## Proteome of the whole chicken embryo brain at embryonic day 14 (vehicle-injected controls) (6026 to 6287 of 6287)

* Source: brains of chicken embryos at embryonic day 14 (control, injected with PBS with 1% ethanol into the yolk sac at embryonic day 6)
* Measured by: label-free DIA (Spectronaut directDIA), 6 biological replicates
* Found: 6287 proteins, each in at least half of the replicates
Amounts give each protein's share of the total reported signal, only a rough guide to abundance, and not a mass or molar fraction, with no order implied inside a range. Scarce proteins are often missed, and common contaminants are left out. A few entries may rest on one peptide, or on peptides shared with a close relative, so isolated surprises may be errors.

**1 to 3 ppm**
symbol	protein_name
A0A8V0XJN8	Nesprin-1
A0A8V0XL71	Ig-like domain-containing protein
A0A8V0XQE2	CXXC finger protein 4
A0A8V0Z0G5	Uncharacterized protein
A0A8V0ZVA9	Granulins domain-containing protein
A0A8V0ZVP0	Ig-like domain-containing protein
A0A8V1AKH8	Laminin EGF-like domain-containing protein
ANAPC5	Anaphase-promoting complex subunit 5
ANGEL2	Angel homolog 2
AP4E1	Adaptor related protein complex 4 subunit epsilon 1
APC2	APC2, WNT signaling pathway regulator
ARB2A	Cotranscriptional regulator ARB2A homolog
ARID4A	AT-rich interaction domain 4A
ARID4B	AT-rich interaction domain 4B
ARL4C	ADP ribosylation factor like GTPase 4C
ATF7IP	Activating transcription factor 7-interacting protein 1
ATN1	Atrophin 1
ATP5SL	Distal membrane arm assembly component 2
BAK1	BCL2 antagonist/killer 1
C10orf88	Chromosome 10 open reading frame 88
C1orf50	Chromosome 1 open reading frame 50
C1QTNF3	C1q and TNF related 3
C20H20ORF24	Chromosome 20 open reading frame, human C20orf24
C3orf38	Chromosome 3 open reading frame 38
C6orf203	C6orf203 homolog
CACNG5	Calcium voltage-gated channel auxiliary subunit gamma 5
CATH2	Cathelicidin-2
CATHL3	Cathelicidin-3
CD44	CD44 antigen
CDC26	Anaphase-promoting complex subunit CDC26
CDK12	Cyclin dependent kinase 12
CEBPZ	CCAAT/enhancer binding protein zeta
CFH	Sushi domain-containing protein
CHRM2	Muscarinic acetylcholine receptor M2
CHST2	Sulfotransferase
CKAP2	Cytoskeleton associated protein 2
COA5	Cytochrome c oxidase assembly factor 5
CTHRC1	Collagen triple helix repeat containing 1
DCTD	dCMP deaminase
DEPTOR	DEP domain containing MTOR-interacting protein
DGKG	Diacylglycerol kinase
DGKZ	Diacylglycerol kinase
DSC1	Cadherin domain-containing protein
DVL1	Dishevelled segment polarity protein 1
DYNC2H1	Dynein cytoplasmic 2 heavy chain 1
DYRK2	Dual specificity tyrosine-phosphorylation-regulated kinase 2
EDMTFH	Epidermal differentiation protein
EFR3A	EFR3 homolog A
ELOVL4	Elongation of very long chain fatty acids protein
ENC1	Ectodermal-neural cortex 1
EPHX1	Epoxide hydrolase
ERCC8	ERCC excision repair 8, CSA ubiquitin ligase complex subunit
ERG	Transcriptional regulator Erg
FABP4	Fatty acid binding protein 4
FAM131B	Family with sequence similarity 131 member B
FARS2	Phenylalanyl-tRNA synthetase
FAT1	FAT atypical cadherin 1
FHL1	Four and a half LIM domains 1
GALNT7	Polypeptide N-acetylgalactosaminyltransferase
GARNL3	GTPase activating Rap/RanGAP domain like 3
GMPR2	GMP reductase
GOLM1	Golgi membrane protein 1
GPN1	GPN-loop GTPase 1
GPT2	alanine transaminase
GRAMD1B	GRAM domain containing 1B
GRIA1	Glutamate receptor
GRID2	Glutamate receptor
GTF2E2	Ral transcription factor IIE subunit 2
HEATR3	HEAT repeat containing 3
HEG1	Heart development protein with EGF like domains 1
ICOSLG	Inducible T-cell costimulator ligand
IFT22	Intraflagellar transport 22
INTS9	Integrator complex subunit 9
KDELC2	Protein O-glucosyltransferase 3
KIAA2013	KIAA2013
KLHL3	Kelch-like protein 3
KLHL5	Kelch like family member 5
KNDC1	KIND domain-containing protein
LAMA4	Laminin subunit alpha 4
LEPROT	Leptin receptor gene-related protein
LIMS2	LIM domain-containing protein
LINGO3	Leucine rich repeat and Ig domain containing 3
LMO7	LIM domain 7
LOC101748755	Copine 5
LOC107049991	EH domain containing 2
LOC107051846	Insulin receptor substrate 1
LOC112531347	Fibrinogen C-terminal domain-containing protein
LOC424740	Uncharacterized protein
LRFN2	Leucine rich repeat and fibronectin type III domain containing 2
LRP11	LDL receptor related protein 11
LRRC20	Leucine rich repeat containing 20
LRRC75B	Uncharacterized protein
LRTM2	Leucine rich repeats and transmembrane domains 2
LTN1	E3 ubiquitin-protein ligase listerin
MANBAL	Mannosidase beta like
MAP3K13	Mitogen-activated protein kinase kinase kinase
MED13	Mediator of RNA polymerase II transcription subunit 13
MED21	Mediator of RNA polymerase II transcription subunit 21
MED31	Mediator of RNA polymerase II transcription subunit 31
MEIS2	Meis homeobox 2
MEX3B	Mex-3 RNA binding family member B
MFAP2	Microfibril associated protein 2
MKL1	Myocardin related transcription factor A
MTMR3	Phosphatidylinositol-3-phosphate phosphatase
N6AMT1	N-6 adenine-specific DNA methyltransferase 1 (putative)
NAF1	H/ACA ribonucleoprotein complex non-core subunit NAF1
NARF	Nuclear prelamin A recognition factor
NBN	Nibrin
NCOA6	Nuclear receptor coactivator 6
NCOR1	Nuclear receptor corepressor 1
NEK3	NIMA related kinase 3
NLRX1	NLR family member X1
NOP14	NOP14 nucleolar protein
OLFM3	Olfactomedin 3
ORC3	Origin recognition complex subunit 3
OSBPL5	Oxysterol-binding protein
P2RY1	P2Y purinoceptor 1
PARD3	Par-3 family cell polarity regulator
PCBD2	4a-hydroxytetrahydrobiopterin dehydratase
PCF11	PCF11 cleavage and polyadenylation factor subunit
PCK2	Phosphoenolpyruvate carboxykinase [GTP], mitochondrial
PDRG1	p53 and DNA damage-regulated protein 1
PEAK1	Pseudopodium enriched atypical kinase 1
PIK3CD	phosphatidylinositol-4,5-bisphosphate 3-kinase
PIK3IP1	Phosphoinositide-3-kinase interacting protein 1
PLS1	Plastin-1
POLA1	DNA polymerase
POLG	DNA polymerase subunit gamma-1
POLR3A	DNA-directed RNA polymerase III subunit RPC1
POLR3E	RNA polymerase III subunit E
POLR3K	DNA-directed RNA polymerase III subunit RPC10
PPEF1	Serine/threonine-protein phosphatase
PRKCQ	Protein kinase C
PRPF18	Pre-mRNA-splicing factor 18
PUS10	tRNA pseudouridine(55) synthase
R3HDM1	R3H domain containing 1
RAB27A	small monomeric GTPase
RAP1GAP3	RAP1 GTPase activating protein 3
RETSAT	Retinol saturase
RGS20	Regulator of G-protein signaling 20
RILPL1	Rab interacting lysosomal protein like 1
RIOK2	non-specific serine/threonine protein kinase
RNF34	Ring finger protein 34
RPL7L1	Ribosomal protein L7 like 1
RSRC1	Arginine and serine rich coiled-coil 1
S100B	Protein S100-B
SAMD8	Sterile alpha motif domain containing 8
SCO2	Synthesis of cytochrome C oxidase 2
SFN	Stratifin
SIRT3	Sirtuin 3
SLC22A5	Solute carrier family 22 member 5
SLC24A2	Solute carrier family 24 member 2
SLC25A38	Mitochondrial glycine transporter
SLC35E3	Solute carrier family 35 member E3
SLC7A6OS	Probable RNA polymerase II nuclear localization protein SLC7A6OS
SNED1	Sushi, nidogen and EGF like domains 1
SNX25	Sorting nexin 25
SNX29	Sorting nexin 29
SPOCK3	SPARC (osteonectin), cwcv and kazal like domains proteoglycan 3
STARD3NL	STARD3 N-terminal like
STON1	Stonin-1
STOX2	Storkhead box 2
TAF8	Transcription initiation factor TFIID subunit 8
TAMM41	Phosphatidate cytidylyltransferase, mitochondrial
TCF7L2	Transcription factor 7-like 2 (T-cell specific, HMG-box)
THNSL2	Threonine synthase like 2
TJAP1	Tight junction-associated protein 1 domain-containing protein
TMEM14C	Uncharacterized protein
TMEM184C	Transmembrane protein 184C
TMEM222	Transmembrane protein 222
TNFAIP8	Tumor necrosis factor alpha-induced protein 8
TNIP1	TNFAIP3 interacting protein 1
TNMD	Tenomodulin
TRAF5	TNF receptor-associated factor
TXLNG	Taxilin gamma
UBR3	E3 ubiquitin-protein ligase
UGT8	UDP glycosyltransferase 8
USP16	Ubiquitin carboxyl-terminal hydrolase 16
USP33	Ubiquitin carboxyl-terminal hydrolase
USP34	ubiquitinyl hydrolase 1
UXS1	UDP-glucuronic acid decarboxylase 1
VEZF1	Vascular endothelial zinc finger 1
WDR34	Dynein 2 intermediate chain 2
YAF2	YY1 associated factor 2
ZCCHC8	Zinc finger CCHC domain-containing protein 8
ZDHHC3	Palmitoyltransferase
ZFP91	ZFP91 zinc finger protein, atypical E3 ubiquitin ligase
ZFPM2	Zinc finger protein, FOG family member 2
ZFYVE9	Zinc finger FYVE domain-containing protein
ZNF148	Zinc finger protein 148
ZRSR2	Zinc finger (CCCH type), RNA-binding motif and serine/arginine rich 2
ZZZ3	Zinc finger ZZ-type containing 3

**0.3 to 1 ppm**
symbol	protein
A0A8V0X997	Hemopexin
A0A8V0Y9J7	Cadherin domain-containing protein
A0A8V1AHK9	Fibrillin 2
AGO3	Protein argonaute-3
AP1AR	Adaptor related protein complex 1 associated regulatory protein
ARNT	Aryl hydrocarbon receptor nuclear translocator
BAALC	BAALC binder of MAP3K1 and KLF4
BMI1	Polycomb complex protein BMI-1
CAPRIN2	Caprin family member 2
CCNDBP1	Cyclin D1 binding protein 1
CCNT1	Cyclin T1
CEP78	Centrosomal protein 78
CHEK2	Tetratricopeptide repeat domain 28
CPNE9	Copine family member 9
DIPK2A	Divergent protein kinase domain 2A
EDMTF4	Epidermal differentiation protein
EGFR	Receptor protein-tyrosine kinase
EIF1B	Eukaryotic translation initiation factor 1B
ERI1	Exoribonuclease 1
FDX1	Adrenodoxin, mitochondrial
FOLR1	Folate receptor 1
GSTT1L	glutathione transferase
HEATR5A	HEAT repeat containing 5A
HIST1H110	Histone H1.10
KCNA3	Potassium voltage-gated channel subfamily A member 3
KIRREL3	Kirre like nephrin family adhesion molecule 3
KLHDC2	Kelch domain containing 2
LOC121108129	Peptidase M10A matrix metallopeptidase C-terminal domain-containing protein
LOC121113327	C-type lectin domain-containing protein
LOC425662	Methanethiol oxidase
LOC431003	E3 ubiquitin-protein ligase KCMF1
MAD2L1	MAD2 mitotic arrest deficient-like 1 (yeast)
MTMR7	phosphatidylinositol-3-phosphatase
NR3C1	Glucocorticoid receptor
PAQR9	Progestin and adipoQ receptor family member 9
PRICKLE2	Prickle planar cell polarity protein 2
RNF220	Ring finger protein 220
SLC38A3	Solute carrier family 38 member 3
SNPH	Syntaphilin
SUDS3	SDS3 homolog, SIN3A corepressor complex component
TMEM175	Endosomal/lysosomal proton channel TMEM175
TMEM2	Cell migration inducing hyaluronidase 2
TMEM67	Transmembrane protein 67
UTP3	UTP3 small subunit processome component
XXYLT1	Xyloside xylosyltransferase 1
YTHDC2	RNA helicase
ZBTB20	Zinc finger and BTB domain containing 20
ZNF536	Zinc finger protein 536
ZNF618	Zinc finger protein 618

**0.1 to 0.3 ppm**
id	description
A0A8V0XY91	SRY-box transcription factor 4
ABHD13	Protein ABHD13
COPS9	COP9 signalosome complex subunit 9
GPC6	Glypican 6
LOC396380	Glutathione transferase
OTUD7B	ubiquitinyl hydrolase 1
PRSS57	Serine protease 57
SNX19	Sorting nexin 19
SORCS3	Sortilin related VPS10 domain containing receptor 3
TPGS1	Tubulin polyglutamylase complex subunit 1

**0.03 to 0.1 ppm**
gene	name
SLC24A3	Solute carrier family 24 member 3
UCK1	uridine/cytidine kinase
WTIP	WT1 interacting protein

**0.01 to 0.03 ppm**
symbol	protein
OC90	Otoconin 90

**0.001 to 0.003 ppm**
gene_name	protein
ABHD17B	Alpha/beta hydrolase domain-containing protein 17B
RSL1D1	Ribosomal L1 domain containing 1

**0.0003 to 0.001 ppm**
gene_name	protein
CELSR1	Cadherin EGF LAG seven-pass G-type receptor 1
CXCL14	C-X-C motif chemokine ligand 14
LOC101747367	Uricase
METTL18	Methyltransferase like 18
TMEM161A	Transmembrane protein 161A